**Castor1 – Cytosolic arginine sensor for mTORC1 subunit 1 in Mus musculus**

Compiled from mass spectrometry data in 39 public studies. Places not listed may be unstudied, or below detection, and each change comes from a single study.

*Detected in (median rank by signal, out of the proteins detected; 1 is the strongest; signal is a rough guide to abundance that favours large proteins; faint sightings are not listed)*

CD4+ T cells; rank 2500 of 5900 (2 studies, 1900 to 3100)
gastruloids; rank 2600 of 5000 (1 study)
brain endothelial cells; rank 3200 of 7200 (1 study)
embryonic stem cells; rank 3400 of 7200 (7 studies, 850 to 4900)
cultured microglia; rank 4000 of 7000 (1 study)
γδT17 cells; rank 3900 of 6100 (1 study)
cytotoxic T cells; rank 4300 of 6700 (2 studies, 4100 to 4400)
embryonic fibroblasts; rank 5000 of 8900 (2 studies, 3800 to 6200)
T cells; rank 4600 of 7400 (1 study)
thymus; rank 5000 of 7900 (2 studies, 4600 to 5300)
BV-2 cells; rank 5100 of 8100 (1 study)
Th2 cells; rank 4800 of 7100 (1 study)
testis; rank 5400 of 8500 (2 studies, 5200 to 5700)
forebrain; rank 5200 of 7600 (1 study)
lung; rank 5700 of 8800 (2 studies, 5100 to 6300)
visceral adipose tissue; rank 5700 of 8700 (1 study)
subcutaneous adipose tissue; rank 5800 of 8700 (1 study)

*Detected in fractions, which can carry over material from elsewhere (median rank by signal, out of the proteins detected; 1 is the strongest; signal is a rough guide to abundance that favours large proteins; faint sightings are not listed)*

embryonic stem cells, nucleus; rank 1200 of 4200 (1 study)

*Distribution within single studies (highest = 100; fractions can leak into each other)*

cultured microglia 100, BV-2 cells 47, microglia 7

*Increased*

splenic follicular B cells from mice, sorted and activated in culture with anti-IgM and IL-4 for 24 h | Myc knockout vs control | 6.3× (n=3)
splenic CD23+ B cells from mice, purified and stimulated in vitro | TLR9 ligand added vs none, in wild-type B cells stimulated with anti-IgM and anti-CD40 | 1.5× (n=4)
splenic CD23+ B cells from mice, purified and stimulated in vitro | TLR9 ligand added vs none, in Rock1 knockout B cells stimulated with anti-IgM and anti-CD40 | 1.3× (n=4)
mouse brain endothelial bEnd.3 cells | 5 uM corticosterone (24 h) vs medium control | 3× (n=5)
mouse embryonic stem cells (E14TG2a) differentiated towards epiblast-like cells | 24 h of epiblast-like cell induction vs untreated | 1.7× (n=4)
mouse embryonic stem cells (E14TG2a) differentiated towards epiblast-like cells | 48 h of epiblast-like cell induction vs untreated | 1.9× (n=4)
mouse embryonic stem cells (E14TG2a) differentiated towards epiblast-like cells | 72 h of epiblast-like cell induction vs untreated | 1.6× (n=4)
female 1.8 XX mouse embryonic stem cells | XO vs XX wild type | 1.8× (n=6)
female 1.8 XX mouse embryonic stem cells | Klhl13 and Dusp9 heterozygous deletion vs XX wild type | 1.7× (n=6)
mouse CCE embryonic stem cells | wild-type LSD1 rescue vs Lsd1 knockout | 2.1× (n=4)
mouse CCE embryonic stem cells | catalytic-mutant LSD1 (A540E/K662A) rescue vs Lsd1 knockout | 1.5× (n=4)
cultured primary mouse mast cells | IgE, IL-4 and IL-33 vs untreated | 1.9× (n=4)
subcutaneous white adipose tissue of adult male C57BL/6 mice | high-fat diet vs control diet | 1.8× (n=6)
subcutaneous white adipose tissue of adult male C57BL/6 mice | high-fat diet in low responders vs control diet | 1.8× (n=5)

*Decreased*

B cells purified from lymph nodes of adult C57BL/6 mice | anti-CD40 + IL-4 (40 h) vs naive | 2.7× (n=3)
B cells purified from lymph nodes of adult C57BL/6 mice | anti-IgM (40 h) vs naive | quantified only in naive (n=3)
B cells purified from lymph nodes of adult C57BL/6 mice | anti-IgM + anti-CD40 + IL-4 (40 h) vs naive | 3.1× (n=3)
B cells purified from lymph nodes of adult C57BL/6 mice | anti-IgM + IL-4 (40 h) vs naive | 4.8× (n=3)
mouse embryonic fibroblasts and early iPSC colonies during reprogramming with Yamanaka factors | CYLD-deficient vs wild-type, day 3 of reprogramming | quantified only in WT day 3 (n=3)
mouse embryonic fibroblasts and early iPSC colonies during reprogramming with Yamanaka factors | CYLD-deficient vs wild-type, day 4 of reprogramming | quantified only in WT day 4 (n=3)
mouse CCE embryonic stem cells | Lsd1 knockout vs wild type | 1.9× (n=4)
mouse EPP2 pancreatic cancer cells with doxycycline-induced Cas9 | Elp3 knockout vs control, both with 50 nM rapamycin | 1.6× (n=5)
mouse embryonic stem cell-derived gastruloids | 72 h vs 0 h | 1.6× (n=3)
mouse embryonic stem cell-derived gastruloids | 96 h vs 0 h | 1.8× (n=3)
mouse embryonic stem cell-derived gastruloids | 120 h vs 0 h | 2.6× (n=3)
medium conditioned for 24 h by gonadal white adipose tissue adipocytes from high-fat-diet-fed mice | medium from Atg7 knockout adipocytes vs medium from wild type adipocytes, both on high-fat diet | 2.7× (n=4)
subcutaneous white adipose tissue of male C57BL/6J mice | cold (5 °C) vs thermoneutral (30 °C), 3 weeks | 1.7× (n=5)

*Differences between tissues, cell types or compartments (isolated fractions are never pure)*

FACS-sorted cells from mouse embryonic stem cell-derived gastruloids | BFP-positive vs reporter-negative cells | 3.1× higher (n=3)
FACS-sorted cells from mouse embryonic stem cell-derived gastruloids | GFP-positive vs reporter-negative cells | 1.6× higher (n=3)